**VIR1 (Protein virilizer), Saccharomyces cerevisiae**

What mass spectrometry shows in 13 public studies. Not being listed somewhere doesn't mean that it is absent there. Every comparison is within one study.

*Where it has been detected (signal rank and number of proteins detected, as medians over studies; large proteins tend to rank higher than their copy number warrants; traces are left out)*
  meiotic cells: no. 1300 of 2600 (1 study)
  cultured cells: no. 2600 of 4300 (7 studies, 2100 to 2900)

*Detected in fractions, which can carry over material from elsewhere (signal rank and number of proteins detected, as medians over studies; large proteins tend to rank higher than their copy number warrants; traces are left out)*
  cultured cells, chromatin: no. 990 of 4600 (1 study)

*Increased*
  wild-type Saccharomyces cerevisiae cells grown in SCD medium | rpn4 deletion vs wild type, both untreated | 2.6-fold (n=4)

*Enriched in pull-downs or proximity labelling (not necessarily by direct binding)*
  anti-GFP pull-downs from Saccharomyces cerevisiae cells expressing GFP or GFP-Sgt1 | GFP-Sgt1 pull-down vs GFP alone, after heat shock at 42 °C for 30 min | 2.1-fold (n=4)

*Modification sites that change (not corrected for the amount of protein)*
  S898 phosphorylation (P53185): Saccharomyces cerevisiae cells grown in SD medium | 8 days of starvation vs exponential growth, both untreated | 4.1-fold lower (n=3)
  T833 phosphorylation (P53185): Saccharomyces cerevisiae wild-type cells grown in synthetic dextrose complete medium | nitrogen starvation vs exponential growth, wild type | 2.3-fold lower (n=6)
  T837 phosphorylation (P53185): Saccharomyces cerevisiae wild-type cells grown in synthetic dextrose complete medium | nitrogen starvation vs exponential growth, wild type | 3.7-fold lower (n=6)